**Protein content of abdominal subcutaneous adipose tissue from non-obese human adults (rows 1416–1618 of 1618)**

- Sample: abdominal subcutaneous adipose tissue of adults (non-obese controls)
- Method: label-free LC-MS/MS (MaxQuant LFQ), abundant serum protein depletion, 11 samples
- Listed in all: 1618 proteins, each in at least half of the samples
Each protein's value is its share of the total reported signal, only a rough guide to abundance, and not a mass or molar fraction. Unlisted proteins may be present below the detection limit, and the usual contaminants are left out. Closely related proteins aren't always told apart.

1416. Protein phosphatase 1 regulatory subunit 12A (PPP1R12A): 9.7 ppm, seen in 9 of 11
1417. Ras-related protein Rab-5B (RAB5B): 9.7 ppm, seen in 10 of 11
1418. Dolichyl-diphosphooligosaccharide--protein glycosyltransferase 48 kDa subunit (DDOST): 9.7 ppm, seen in 8 of 11
1419. ATP-dependent RNA helicase DDX19A (DDX19A): 9.7 ppm, seen in 8 of 11
1420. SERPINE1 mRNA-binding protein 1 (SERBP1): 9.6 ppm
1421. U6 snRNA-associated Sm-like protein LSm3 (LSM3): 9.6 ppm, seen in 6 of 11
1422. Serine/arginine-rich splicing factor 4 (SRSF4): 9.6 ppm, seen in 10 of 11
1423. Osteoclast-stimulating factor 1 (OSTF1): 9.6 ppm, seen in 7 of 11
1424. Calcium/calmodulin-dependent protein kinase type II subunit delta (CAMK2D): 9.6 ppm, seen in 9 of 11
1425. Aldehyde dehydrogenase family 16 member A1 (ALDH16A1): 9.5 ppm, seen in 8 of 11
1426. Pirin (PIR): 9.4 ppm, seen in 8 of 11
1427. Heterogeneous nuclear ribonucleoprotein U-like protein 1 (HNRNPUL1): 9.4 ppm, seen in 8 of 11
1428. Coatomer subunit epsilon (COPE): 9.4 ppm, seen in 7 of 11
1429. Small ribosomal subunit protein uS5 (RPS2): 9.4 ppm, seen in 8 of 11
1430. SPRY domain-containing protein 4 (SPRYD4): 9.3 ppm, seen in 9 of 11
1431. Lysozyme C (LYZ): 9.3 ppm, seen in 7 of 11
1432. Cysteine and glycine-rich protein 2 (CSRP2): 9.2 ppm, seen in 9 of 11
1433. Carboxypeptidase B2 (CPB2): 9.2 ppm, seen in 8 of 11
1434. Heterochromatin protein 1-binding protein 3 (HP1BP3): 9.2 ppm, seen in 9 of 11
1435. Cytochrome c oxidase subunit 6C (COX6C): 9.2 ppm, seen in 7 of 11
1436. Histone H2B type 2-E (H2BC21/H2BC11/H2BC3/…): 9.2 ppm, seen in 6 of 11
1437. Large ribosomal subunit protein uL23 (RPL23A): 9.2 ppm, seen in 10 of 11
1438. Metalloreductase STEAP4 (STEAP4): 9.2 ppm, seen in 6 of 11
1439. Eukaryotic translation initiation factor 3 subunit B (EIF3B): 9.1 ppm, seen in 7 of 11
1440. Polyadenylate-binding protein-interacting protein 1 (PAIP1): 9.1 ppm, seen in 7 of 11
1441. Flotillin-1 (FLOT1): 9.1 ppm, seen in 9 of 11
1442. Hemoglobin subunit theta-1 (HBQ1): 9 ppm, seen in 7 of 11
1443. Mitochondrial carrier homolog 2 (MTCH2): 9 ppm, seen in 7 of 11
1444. Endothelial differentiation-related factor 1 (EDF1): 9 ppm, seen in 10 of 11
1445. OCIA domain-containing protein 1 (OCIAD1): 9 ppm, seen in 7 of 11
1446. Ephrin-B1 (EFNB1): 9 ppm, seen in 6 of 11
1447. COP9 signalosome complex subunit 5 (COPS5): 8.9 ppm, seen in 6 of 11
1448. Arginine--tRNA ligase, cytoplasmic (RARS1): 8.8 ppm, seen in 8 of 11
1449. Emerin (EMD): 8.8 ppm, seen in 8 of 11
1450. Dihydropyrimidine dehydrogenase [NADP(+)] (DPYD): 8.7 ppm, seen in 8 of 11
1451. Small ribosomal subunit protein eS17 (RPS17): 8.7 ppm, seen in 10 of 11
1452. Small ubiquitin-related modifier 1 (SUMO1): 8.6 ppm, seen in 8 of 11
1453. Rho-related GTP-binding protein RhoG (RHOG): 8.6 ppm, seen in 6 of 11
1454. Arylsulfatase A (ARSA): 8.6 ppm, seen in 7 of 11
1455. IST1 homolog (IST1): 8.5 ppm, seen in 9 of 11
1456. Glutaryl-CoA dehydrogenase, mitochondrial (GCDH): 8.5 ppm, seen in 7 of 11
1457. Dematin (DMTN): 8.5 ppm, seen in 9 of 11
1458. Protein phosphatase 1A (PPM1A): 8.4 ppm, seen in 7 of 11
1459. Glypican-6 (GPC6): 8.4 ppm, seen in 7 of 11
1460. Coatomer subunit beta' (COPB2): 8.3 ppm, seen in 7 of 11
1461. Carboxypeptidase Q (CPQ): 8.3 ppm, seen in 7 of 11
1462. BAG family molecular chaperone regulator 3 (BAG3): 8.2 ppm, seen in 8 of 11
1463. Protein disulfide-isomerase TMX3 (TMX3): 8.2 ppm, seen in 6 of 11
1464. Phosphomevalonate kinase (PMVK): 8.1 ppm, seen in 6 of 11
1465. Large ribosomal subunit protein eL6 (RPL6): 8.1 ppm, seen in 7 of 11
1466. Crk-like protein (CRKL): 8 ppm, seen in 6 of 11
1467. Acireductone dioxygenase (ADI1): 7.9 ppm, seen in 6 of 11
1468. Methylthioribulose-1-phosphate dehydratase (APIP): 7.9 ppm, seen in 10 of 11
1469. SRA stem-loop-interacting RNA-binding protein, mitochondrial (SLIRP): 7.8 ppm, seen in 6 of 11
1470. Palladin (PALLD): 7.7 ppm, seen in 9 of 11
1471. Ribonuclease 4 (RNASE4): 7.7 ppm
1472. ATP synthase F(0) complex subunit e, mitochondrial (ATP5ME): 7.6 ppm, seen in 7 of 11
1473. Protein S100-A9 (S100A9): 7.6 ppm
1474. Endothelial protein C receptor (PROCR): 7.5 ppm, seen in 8 of 11
1475. Signal peptidase complex subunit 2 (SPCS2): 7.5 ppm
1476. Multimerin-2 (MMRN2): 7.5 ppm, seen in 7 of 11
1477. Nuclear protein localization protein 4 homolog (NPLOC4): 7.5 ppm, seen in 8 of 11
1478. Mitochondrial pyruvate carrier 2 (MPC2): 7.4 ppm, seen in 7 of 11
1479. BRO1 domain-containing protein BROX (BROX): 7.4 ppm, seen in 8 of 11
1480. Complement component C8 beta chain (C8B): 7.4 ppm, seen in 8 of 11
1481. Protein SGT1 homolog (SUGT1): 7.4 ppm, seen in 8 of 11
1482. EF-hand domain-containing protein D2 (EFHD2): 7.4 ppm, seen in 8 of 11
1483. Sortilin (SORT1): 7.3 ppm, seen in 9 of 11
1484. Multifunctional methyltransferase subunit TRM112-like protein (TRMT112): 7.2 ppm, seen in 7 of 11
1485. U1 small nuclear ribonucleoprotein A (SNRPA): 7.2 ppm, seen in 7 of 11
1486. Integrin beta-5 (ITGB5): 7.2 ppm, seen in 6 of 11
1487. DNA fragmentation factor subunit alpha (DFFA): 7.1 ppm, seen in 8 of 11
1488. Transmembrane emp24 domain-containing protein 7 (TMED7): 7.1 ppm, seen in 8 of 11
1489. 3-ketodihydrosphingosine reductase (KDSR): 7.1 ppm, seen in 7 of 11
1490. Leiomodin-1 (LMOD1): 7.1 ppm, seen in 6 of 11
1491. Valine--tRNA ligase (VARS1): 7.1 ppm, seen in 8 of 11
1492. Mitochondrial 2-oxoglutarate/malate carrier protein (SLC25A11): 7 ppm, seen in 7 of 11
1493. DnaJ homolog subfamily A member 1 (DNAJA1): 7 ppm, seen in 9 of 11
1494. Protein LZIC (LZIC): 7 ppm, seen in 7 of 11
1495. Retinol dehydrogenase 5 (RDH5): 7 ppm, seen in 6 of 11
1496. Saccharopine dehydrogenase-like oxidoreductase (SCCPDH): 6.9 ppm, seen in 7 of 11
1497. Alpha-mannosidase 2C1 (MAN2C1): 6.9 ppm, seen in 6 of 11
1498. Protocadherin-1 (PCDH1): 6.8 ppm, seen in 9 of 11
1499. Hepatic and glial cell adhesion molecule (HEPACAM): 6.8 ppm, seen in 6 of 11
1500. Dehydrogenase/reductase SDR family member 7 (DHRS7): 6.8 ppm, seen in 6 of 11
1501. Guanine nucleotide-binding protein subunit alpha-11 (GNA11): 6.8 ppm, seen in 6 of 11
1502. Inositol monophosphatase 1 (IMPA1): 6.8 ppm, seen in 7 of 11
1503. (3R)-3-hydroxyacyl-CoA dehydrogenase (HSD17B8): 6.8 ppm, seen in 6 of 11
1504. 28 kDa heat- and acid-stable phosphoprotein (PDAP1): 6.7 ppm
1505. TBC1 domain family member 13 (TBC1D13): 6.6 ppm, seen in 6 of 11
1506. Collagen alpha-2(I) chain (COL1A2): 6.6 ppm, seen in 8 of 11
1507. Protein FAM162A (FAM162A): 6.6 ppm, seen in 6 of 11
1508. U6 snRNA-associated Sm-like protein LSm2 (LSM2): 6.5 ppm, seen in 6 of 11
1509. Fibrinogen alpha chain (FGA): 6.3 ppm, seen in 10 of 11
1510. Matrin-3 (MATR3): 6.3 ppm, seen in 6 of 11
1511. Nck-associated protein 1 (NCKAP1): 6.3 ppm, seen in 6 of 11
1512. Arginyl-tRNA--protein transferase 1 (ATE1): 6.3 ppm, seen in 8 of 11
1513. Epidermal growth factor receptor (EGFR): 6.2 ppm, seen in 8 of 11
1514. Y-box-binding protein 1 (YBX1): 6.2 ppm, seen in 7 of 11
1515. 5'-3' exonuclease PLD3 (PLD3): 6.2 ppm, seen in 8 of 11
1516. Small ribosomal subunit protein eS8 (RPS8): 6.2 ppm, seen in 6 of 11
1517. Chloride intracellular channel protein 6 (CLIC6): 6.1 ppm, seen in 7 of 11
1518. 5-oxoprolinase (OPLAH): 6 ppm, seen in 6 of 11
1519. Actin-related protein 2/3 complex subunit 1A (ARPC1A): 6 ppm, seen in 7 of 11
1520. Radixin (RDX): 5.9 ppm, seen in 7 of 11
1521. NEDD8-conjugating enzyme Ubc12 (UBE2M): 5.9 ppm, seen in 6 of 11
1522. Lysosome-associated membrane glycoprotein 2 (LAMP2): 5.9 ppm, seen in 6 of 11
1523. Beta-enolase (ENO3): 5.8 ppm, seen in 6 of 11
1524. Caspase-1 (CASP1): 5.8 ppm, seen in 8 of 11
1525. Neutral amino acid transporter B(0) (SLC1A5): 5.8 ppm, seen in 8 of 11
1526. Small ribosomal subunit protein eS10 (RPS10): 5.7 ppm, seen in 10 of 11
1527. Leucine-rich repeat flightless-interacting protein 1 (LRRFIP1): 5.7 ppm, seen in 8 of 11
1528. BOS complex subunit NOMO3 (NOMO3/NOMO1/NOMO2): 5.7 ppm, seen in 6 of 11
1529. Integrin beta-3 (ITGB3): 5.7 ppm, seen in 8 of 11
1530. LIM domain and actin-binding protein 1 (LIMA1): 5.7 ppm
1531. Stearoyl-CoA desaturase (SCD): 5.6 ppm, seen in 6 of 11
1532. Eukaryotic translation initiation factor 3 subunit M (EIF3M): 5.6 ppm, seen in 8 of 11
1533. Ubiquitin-associated protein 2-like (UBAP2L): 5.6 ppm, seen in 10 of 11
1534. NADH dehydrogenase [ubiquinone] 1 alpha subcomplex subunit 10, mitochondrial (NDUFA10): 5.6 ppm, seen in 6 of 11
1535. Microtubule-associated protein tau (MAPT): 5.5 ppm, seen in 8 of 11
1536. Coatomer subunit alpha (COPA): 5.5 ppm, seen in 7 of 11
1537. Phosphoribosylformylglycinamidine synthase (PFAS): 5.5 ppm, seen in 8 of 11
1538. Heat shock protein beta-7 (HSPB7): 5.5 ppm, seen in 10 of 11
1539. Nuclear mitotic apparatus protein 1 (NUMA1): 5.4 ppm
1540. Protein phosphatase 1G (PPM1G): 5.3 ppm, seen in 9 of 11
1541. Ezrin (EZR): 5.3 ppm, seen in 7 of 11
1542. Mitochondrial antiviral-signaling protein (MAVS): 5.3 ppm, seen in 7 of 11
1543. DCN1-like protein 3 (DCUN1D3): 5.3 ppm, seen in 8 of 11
1544. Patatin-like phospholipase domain-containing protein 2 (PNPLA2): 5.2 ppm, seen in 6 of 11
1545. Complement component C1q receptor (CD93): 5.2 ppm, seen in 6 of 11
1546. WASH complex subunit 2A (WASHC2A/WASHC2C): 5.2 ppm
1547. DCC-interacting protein 13-alpha (APPL1): 5.1 ppm, seen in 6 of 11
1548. CDK5 regulatory subunit-associated protein 3 (CDK5RAP3): 5.1 ppm, seen in 6 of 11
1549. Galactose-1-phosphate uridylyltransferase (GALT): 5.1 ppm, seen in 6 of 11
1550. Charged multivesicular body protein 1a (CHMP1A): 5 ppm, seen in 9 of 11
1551. Ubiquitin carboxyl-terminal hydrolase isozyme L5 (UCHL5): 4.9 ppm, seen in 6 of 11
1552. Exportin-1 (XPO1): 4.9 ppm, seen in 6 of 11
1553. Small nuclear ribonucleoprotein-associated protein N (SNRPN/SNRPB): 4.9 ppm, seen in 7 of 11
1554. Large ribosomal subunit protein uL30 (RPL7): 4.8 ppm, seen in 6 of 11
1555. Short coiled-coil protein (SCOC): 4.7 ppm, seen in 6 of 11
1556. Protein enabled homolog (ENAH): 4.7 ppm, seen in 7 of 11
1557. E3 ubiquitin-protein ligase CHIP (STUB1): 4.7 ppm, seen in 6 of 11
1558. Ras GTPase-activating protein-binding protein 1 (G3BP1): 4.7 ppm, seen in 6 of 11
1559. Chloride intracellular channel protein 5 (CLIC5): 4.6 ppm, seen in 10 of 11
1560. Immunoglobulin superfamily containing leucine-rich repeat protein (ISLR): 4.6 ppm, seen in 6 of 11
1561. Splicing factor U2AF 65 kDa subunit (U2AF2): 4.5 ppm, seen in 6 of 11
1562. Haptoglobin (HP/HPR): 4.5 ppm, seen in 6 of 11
1563. CUGBP Elav-like family member 2 (CELF2): 4.5 ppm, seen in 8 of 11
1564. Large ribosomal subunit protein eL15 (RPL15): 4.5 ppm, seen in 9 of 11
1565. Secernin-3 (SCRN3): 4.4 ppm, seen in 10 of 11
1566. Protein THEM6 (THEM6): 4.4 ppm, seen in 8 of 11
1567. Ras-related protein Rab-35 (RAB35): 4.4 ppm, seen in 7 of 11
1568. Tyrosine-protein phosphatase non-receptor type substrate 1 (SIRPA/SIRPB1): 4.3 ppm, seen in 6 of 11
1569. Eukaryotic translation initiation factor 4E-binding protein 2 (EIF4EBP2): 4.2 ppm, seen in 9 of 11
1570. Cullin-2 (CUL2): 4.2 ppm, seen in 6 of 11
1571. RNA-binding protein EWS (EWSR1): 4.1 ppm, seen in 6 of 11
1572. Thimet oligopeptidase (THOP1): 4.1 ppm, seen in 6 of 11
1573. Tyrosine-protein kinase Yes (YES1): 4 ppm, seen in 6 of 11
1574. Long-chain-fatty-acid--CoA ligase 4 (ACSL4): 3.9 ppm, seen in 8 of 11
1575. Collagen alpha-1(IV) chain (COL4A1): 3.8 ppm, seen in 6 of 11
1576. DnaJ homolog subfamily B member 1 (DNAJB1): 3.7 ppm, seen in 10 of 11
1577. Procollagen-lysine,2-oxoglutarate 5-dioxygenase 2 (PLOD2): 3.7 ppm, seen in 6 of 11
1578. Myelin P2 protein (PMP2): 3.7 ppm, seen in 6 of 11
1579. Eukaryotic translation initiation factor 3 subunit A (EIF3A): 3.6 ppm, seen in 7 of 11
1580. Partner of Y14 and mago (PYM1): 3.6 ppm, seen in 6 of 11
1581. Cytochrome b-c1 complex subunit 8 (UQCRQ): 3.5 ppm, seen in 7 of 11
1582. Scaffold attachment factor B1 (SAFB): 3.5 ppm, seen in 10 of 11
1583. EGF domain-specific O-linked N-acetylglucosamine transferase (EOGT): 3.5 ppm, seen in 7 of 11
1584. Tight junction protein 2 (TJP2): 3.4 ppm, seen in 6 of 11
1585. Lysosomal alpha-mannosidase (MAN2B1): 3.4 ppm, seen in 6 of 11
1586. PHD finger-like domain-containing protein 5A (PHF5A): 3.4 ppm, seen in 6 of 11
1587. Major prion protein (PRNP): 3.3 ppm, seen in 6 of 11
1588. 55 kDa erythrocyte membrane protein (MPP1): 3.2 ppm, seen in 7 of 11
1589. Protein argonaute-2 (AGO2): 3.1 ppm, seen in 6 of 11
1590. Syndecan-2 (SDC2): 3 ppm, seen in 6 of 11
1591. Cathepsin G (CTSG): 3 ppm, seen in 7 of 11
1592. Death-associated protein 1 (DAP): 3 ppm, seen in 7 of 11
1593. RAC-alpha serine/threonine-protein kinase (AKT1/AKT3): 2.9 ppm, seen in 6 of 11
1594. TATA-binding protein-associated factor 2N (TAF15): 2.9 ppm, seen in 6 of 11
1595. Muscleblind-like protein 1 (MBNL1): 2.8 ppm, seen in 9 of 11
1596. E3 ubiquitin/ISG15 ligase TRIM25 (TRIM25): 2.8 ppm, seen in 6 of 11
1597. C-Jun-amino-terminal kinase-interacting protein 4 (SPAG9): 2.8 ppm, seen in 6 of 11
1598. Eukaryotic initiation factor 4A-III (EIF4A3): 2.7 ppm, seen in 6 of 11
1599. Clathrin interactor 1 (CLINT1): 2.7 ppm, seen in 6 of 11
1600. Cartilage oligomeric matrix protein (COMP): 2.7 ppm, seen in 7 of 11
1601. Progranulin (GRN): 2.6 ppm, seen in 6 of 11
1602. Large ribosomal subunit protein eL13 (RPL13): 2.4 ppm, seen in 8 of 11
1603. Small ribosomal subunit protein uS9 (RPS16): 2.4 ppm, seen in 6 of 11
1604. Splicing factor 1 (SF1): 2 ppm, seen in 6 of 11
1605. MAP7 domain-containing protein 1 (MAP7D1): 1.9 ppm, seen in 8 of 11
1606. Protein FAM114A2 (FAM114A2): 1.7 ppm, seen in 6 of 11
1607. Alpha-2-macroglobulin (A2M): 1.6 ppm, seen in 6 of 11
1608. Ras-related protein Rab-8A (RAB8A): 1.6 ppm, seen in 6 of 11
1609. THUMP domain-containing protein 1 (THUMPD1): 1.6 ppm, seen in 6 of 11
1610. Interferon-induced protein with tetratricopeptide repeats 3 (IFIT3): 1.5 ppm, seen in 6 of 11
1611. GTPase IMAP family member 4 (GIMAP4): 1.4 ppm, seen in 6 of 11
1612. Methylated-DNA--protein-cysteine methyltransferase (MGMT): 1.3 ppm, seen in 6 of 11
1613. Claudin-5 (CLDN5): 1.1 ppm, seen in 7 of 11
1614. ATP-dependent RNA helicase DDX19B (DDX19B): 1.1 ppm, seen in 9 of 11
1615. Signal recognition particle subunit SRP68 (SRP68): 0.75 ppm, seen in 6 of 11
1616. Large ribosomal subunit protein eL33 (RPL35A): 0.67 ppm, seen in 6 of 11
1617. Mitochondrial fission factor (MFF): 0.66 ppm, seen in 8 of 11
1618. DDRGK domain-containing protein 1 (DDRGK1): 0.45 ppm, seen in 7 of 11